Title: Phosphosite changes in human SH-SY5Y neuroblastoma cells after 15 minutes of IGF-1

Serum-starved SH-SY5Y neuroblastoma cells received 10 nM human IGF-1 for 15 minutes, or no hormone, and their phosphopeptides were enriched with titanium dioxide and measured by data-independent mass spectrometry. IGF-1 binds the IGF-1 receptor, the predominant receptor of this family in these cells, which signals through IRS adaptors to the PI3K–Akt and Ras–ERK pathways.

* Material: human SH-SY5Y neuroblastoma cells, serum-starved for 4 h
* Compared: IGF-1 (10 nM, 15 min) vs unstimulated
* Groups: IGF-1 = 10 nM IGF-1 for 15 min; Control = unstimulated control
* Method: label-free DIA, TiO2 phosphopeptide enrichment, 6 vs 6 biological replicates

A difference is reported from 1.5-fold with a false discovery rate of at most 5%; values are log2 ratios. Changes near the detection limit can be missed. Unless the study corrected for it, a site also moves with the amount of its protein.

Of 8127 phosphorylation sites compared, 83 were higher and 62 lower in “IGF-1” than in “Control”.

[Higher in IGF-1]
gene_name	site	protein_id	protein	log2_ratio
AFDN	S1799	P55196	Afadin	+6.8
AKT1S1	T246	Q96B36	Proline-rich AKT1 substrate 1	+4.5
EPB41	S555	P11171	Protein 4.1	+3.4
EFS	S301	O43281	Embryonal Fyn-associated substrate	+3.1
RPS6KA1	S369	Q15418	Ribosomal protein S6 kinase alpha-1	+3.0
MAP2	S821	P11137	Microtubule-associated protein 2	+3.0
EFS	S298	O43281	Embryonal Fyn-associated substrate	+2.9
RPS6KA3	S375	P51812	Ribosomal protein S6 kinase alpha-3	+2.9
JMJD1C	S1185	Q15652	Probable JmjC domain-containing histone demethylation protein 2C	+2.8
ZNF609	S467	O15014	Zinc finger protein 609	+2.7
MEPCE	S152	Q7L2J0	7SK snRNA methylphosphate capping enzyme	+2.7
VIRMA	S222	Q69YN4	Protein virilizer homolog	+2.6
APBA1	Y238	Q02410	Amyloid-beta A4 precursor protein-binding family A member 1	+2.6
EIF4EBP2	S65 and/or T70	Q13542	Eukaryotic translation initiation factor 4E-binding protein 2	+2.5
TBC1D4	S588	O60343	TBC1 domain family member 4	+2.4
GTSE1	S611	Q9NYZ3	G2 and S phase-expressed protein 1	+2.4
CDC42EP2	S109	O14613	Cdc42 effector protein 2	+2.3
MYCBP2	Y2874	O75592	E3 ubiquitin-protein ligase MYCBP2	+2.2
PRKAA2	S377	P54646	5'-AMP-activated protein kinase catalytic subunit alpha-2	+2.2
IRS2	S577	Q9Y4H2	Insulin receptor substrate 2	+2.1
NDRG1	S330	Q92597	Protein NDRG1	+2.1
NDRG2	S332	Q9UN36	Protein NDRG2	+2.0
MAP2	S285 and/or T290	P11137	Microtubule-associated protein 2	+1.9
MAPK3	T207	P27361	Mitogen-activated protein kinase 3	+1.9
PDCD4	S457	Q53EL6	Programmed cell death protein 4	+1.9
MAPT	S531	P10636	Microtubule-associated protein tau	+1.9
MAPK3	T202	P27361	Mitogen-activated protein kinase 3	+1.9
PLEC	S4386	Q15149	Plectin	+1.8
CCDC88A	S1417	Q3V6T2	Girdin	+1.8
MRTFB	S66	Q9ULH7	Myocardin-related transcription factor B	+1.8
TBC1D4	S341	O60343	TBC1 domain family member 4	+1.8
CEP170	S1160	Q5SW79	Centrosomal protein of 170 kDa	+1.8
SLC25A46	T44 and/or T45	Q96AG3	Mitochondrial outer membrane protein SLC25A46	+1.7
NELFA	T277	Q9H3P2	Negative elongation factor A	+1.7
CEP170	S1165	Q5SW79	Centrosomal protein of 170 kDa	+1.6
GAB2	S543	Q9UQC2	GRB2-associated-binding protein 2	+1.5
SOS1	S1134	Q07889	Son of sevenless homolog 1	+1.5
SHC1	S139	P29353	SHC-transforming protein 1	+1.5
PANK2	S189	Q9BZ23	Pantothenate kinase 2, mitochondrial	+1.5
MAPK3	Y204	P27361	Mitogen-activated protein kinase 3	+1.5
ARHGAP11A	S285	Q6P4F7	Rho GTPase-activating protein 11A	+1.5
FAM53C	S299	Q9NYF3	Protein FAM53C	+1.4
MAP2K2	S226	P36507	Dual specificity mitogen-activated protein kinase kinase 2	+1.4
TPR	S2155	P12270	Nucleoprotein TPR	+1.4
MAP2K2	S222	P36507	Dual specificity mitogen-activated protein kinase kinase 2	+1.4
AHNAK	S5110	Q09666	Neuroblast differentiation-associated protein AHNAK	+1.4
PDCD4	S76	Q53EL6	Programmed cell death protein 4	+1.4
MAF1	S75	Q9H063	Repressor of RNA polymerase III transcription MAF1 homolog	+1.4
AHNAK	S135	Q09666	Neuroblast differentiation-associated protein AHNAK	+1.3
RIF1	S1422	Q5UIP0	Telomere-associated protein RIF1	+1.3
MAPK1	Y187	P28482	Mitogen-activated protein kinase 1	+1.3
MARK3	S540 and/or S543	P27448	MAP/microtubule affinity-regulating kinase 3	+1.3
MAP2	S311 and/or S315	P11137	Microtubule-associated protein 2	+1.2
CNNM4	S664	Q6P4Q7	Metal transporter CNNM4	+1.2
MIER1	S377	Q8N108	Mesoderm induction early response protein 1	+1.2
EMSY	S209	Q7Z589	BRCA2-interacting transcriptional repressor EMSY	+1.1
GLCCI1	S223	Q86VQ1	Glucocorticoid-induced transcript 1 protein	+1.1
ARFGAP2	S368	Q8N6H7	ADP-ribosylation factor GTPase-activating protein 2	+1.1
LARP1	S774	Q6PKG0	La-related protein 1	+1.1
LARP1	S766	Q6PKG0	La-related protein 1	+1.1
AHNAK	S5448	Q09666	Neuroblast differentiation-associated protein AHNAK	+1.1
POM121	Y401	Q96HA1	Nuclear envelope pore membrane protein POM 121	+1.1
SARM1	S548	Q6SZW1	NAD(+) hydrolase SARM1	+1.0
CTNNB1	S552	P35222	Catenin beta-1	+1.0
PLEC	S4382	Q15149	Plectin	+1.0
KIF21A	S853	Q7Z4S6	Kinesin-like protein KIF21A	+1.0
MYCBP2	S3478	O75592	E3 ubiquitin-protein ligase MYCBP2	+0.9
WNK1	S167	Q9H4A3	Serine/threonine-protein kinase WNK1	+0.9
KMT2B	S821	Q9UMN6	Histone-lysine N-methyltransferase 2B	+0.9
EPB41L1	S510	Q9H4G0	Band 4.1-like protein 1	+0.8
EIF4EBP2	Y34	Q13542	Eukaryotic translation initiation factor 4E-binding protein 2	+0.8
EIF4EBP2	T46	Q13542	Eukaryotic translation initiation factor 4E-binding protein 2	+0.8
ADAM22	S834	Q9P0K1	Disintegrin and metalloproteinase domain-containing protein 22	+0.8
CACNG4	S253	Q9UBN1	Voltage-dependent calcium channel gamma-4 subunit	+0.7
TNS3	S776	Q68CZ2	Tensin-3	+0.7
PIKFYVE	S307	Q9Y2I7	1-phosphatidylinositol 3-phosphate 5-kinase	+0.7
GOLGA4	S41	Q13439	Golgin subfamily A member 4	+0.7
CARHSP1	S52	Q9Y2V2	Calcium-regulated heat-stable protein 1	+0.7
USP24	S2077	Q9UPU5	Ubiquitin carboxyl-terminal hydrolase 24	+0.7
CTTNBP2NL	S488	Q9P2B4	CTTNBP2 N-terminal-like protein	+0.7
TTC28	S2108	Q96AY4	Tetratricopeptide repeat protein 28	+0.6
GAB1	S266	Q13480	GRB2-associated-binding protein 1	+0.6
SLC38A1	S52	Q9H2H9	Sodium-coupled neutral amino acid symporter 1	+0.6

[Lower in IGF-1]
symbol	residue	protein_id	protein	log2_ratio
SRCIN1	S493 and/or Y495 and/or S496	Q9C0H9	SRC kinase signaling inhibitor 1	-1.7
CIC	S776 and/or S780	Q96RK0	Protein capicua homolog	-1.6
CTBP2	S424	P56545	C-terminal-binding protein 2	-1.5
FZD3	T542	Q9NPG1	Frizzled-3	-1.3
PHLDB1	T516	Q86UU1	Pleckstrin homology-like domain family B member 1	-1.2
EXOC1	S491	Q9NV70	Exocyst complex component 1	-1.2
WDR13	S70 and/or S74	Q9H1Z4	WD repeat-containing protein 13	-1.2
KANSL3	S511 and/or S515	Q9P2N6	KAT8 regulatory NSL complex subunit 3	-1.1
MLLT6	S378 and/or S382	P55198	Protein AF-17	-1.1
BAP1	S520 and/or S521	Q92560	Ubiquitin carboxyl-terminal hydrolase BAP1	-1.1
BAG3	T285 and/or S289	O95817	BAG family molecular chaperone regulator 3	-1.1
FOXK2	S369 and/or S373	Q01167	Forkhead box protein K2	-1.0
RPLP2	S17	P05387	Large ribosomal subunit protein P2	-1.0
FOXK2	S424 and/or S428	Q01167	Forkhead box protein K2	-1.0
BRD8	S383	Q9H0E9	Bromodomain-containing protein 8	-1.0
HTT	S432	P42858	Huntingtin	-1.0
AFDN	S1501	P55196	Afadin	-1.0
EXOC1	S489	Q9NV70	Exocyst complex component 1	-1.0
AHCTF1	T1210	Q8WYP5	Protein ELYS	-1.0
DCX	S335	O43602	Neuronal migration protein doublecortin	-0.9
GRAMD1A	S263 and/or S267 and/or S271	Q96CP6	Protein Aster-A	-0.9
RASAL2	S758	Q9UJF2	Ras GTPase-activating protein nGAP	-0.9
MAPT	S673	P10636	Microtubule-associated protein tau	-0.9
SLK	S779	Q9H2G2	STE20-like serine/threonine-protein kinase	-0.9
DCHS1	S3259	Q96JQ0	Protocadherin-16	-0.9
RB1CC1	S261	Q8TDY2	RB1-inducible coiled-coil protein 1	-0.8
AHNAK	S212	Q09666	Neuroblast differentiation-associated protein AHNAK	-0.8
MAP3K20	S633	Q9NYL2	Mitogen-activated protein kinase kinase kinase 20	-0.8
CTNND1	S269	O60716	Catenin delta-1	-0.8
DCHS1	S3255	Q96JQ0	Protocadherin-16	-0.8
CLASP2	S360 and/or S364	O75122	CLIP-associating protein 2	-0.8
ZFHX3	S2226 and/or S2230	Q15911	Zinc finger homeobox protein 3	-0.8
NFATC4	S213 and/or S217	Q14934	Nuclear factor of activated T-cells, cytoplasmic 4	-0.8
ARHGEF11	T672	O15085	Rho guanine nucleotide exchange factor 11	-0.8
RC3H1	S531 and/or S535	Q5TC82	Roquin-1	-0.8
CAMSAP2	S1319	Q08AD1	Calmodulin-regulated spectrin-associated protein 2	-0.8
PRRC2B	S1139	Q5JSZ5	Protein PRRC2B	-0.8
PRRC2B	S1136	Q5JSZ5	Protein PRRC2B	-0.8
PPFIBP1	S636	Q86W92	Liprin-beta-1	-0.8
RPTOR	S859	Q8N122	Regulatory-associated protein of mTOR	-0.7
MARK3	T549	P27448	MAP/microtubule affinity-regulating kinase 3	-0.7
BCL2L13	S420 and/or S426	Q9BXK5	Bcl-2-like protein 13	-0.7
AMOTL1	S720	Q8IY63	Angiomotin-like protein 1	-0.7
KANK2	T14 and/or S19	Q63ZY3	KN motif and ankyrin repeat domain-containing protein 2	-0.7
SIPA1L1	S1649 and/or S1650	O43166	Signal-induced proliferation-associated 1-like protein 1	-0.7
EXOC1	S501	Q9NV70	Exocyst complex component 1	-0.7
ARID2	S631	Q68CP9	AT-rich interactive domain-containing protein 2	-0.7
ARID2	S635	Q68CP9	AT-rich interactive domain-containing protein 2	-0.7
TIAM1	S726	Q13009	Rho guanine nucleotide exchange factor TIAM1	-0.7
EXOC1	S499	Q9NV70	Exocyst complex component 1	-0.7
SNIP1	T57	Q8TAD8	Smad nuclear-interacting protein 1	-0.7
EFS	S319 and/or S323	O43281	Embryonal Fyn-associated substrate	-0.7
CLASP1	S1091	Q7Z460	CLIP-associating protein 1	-0.7
MICAL3	S1152 and/or S1156	Q7RTP6	[F-actin]-monooxygenase MICAL3	-0.7
LARP6	S447 and/or S451	Q9BRS8	La-related protein 6	-0.6
PPFIBP1	S540	Q86W92	Liprin-beta-1	-0.6
PALM	T141 and/or T145	O75781	Paralemmin-1	-0.6
ZC3H4	S904	Q9UPT8	Zinc finger CCCH domain-containing protein 4	-0.6
ZNF280C	S76 and/or S80	Q8ND82	Zinc finger protein 280C	-0.6
KLC1	S521 and/or S524	Q07866	Kinesin light chain 1	-0.6
TFE3	S560	P19532	Transcription factor E3	-0.6
TFE3	S556	P19532	Transcription factor E3	-0.6

Both arms of the pathway show up: Akt targets such as PRAS40 Thr246 and AS160 Ser588 rise alongside the ERK-dependent RSK sites (RPS6KA1 Ser369, RPS6KA3 Ser375) and the ERK1 activation loop. Among the sites that fall are several on neuronal cytoskeletal proteins, including doublecortin Ser335 and tau (MAPT) Ser673.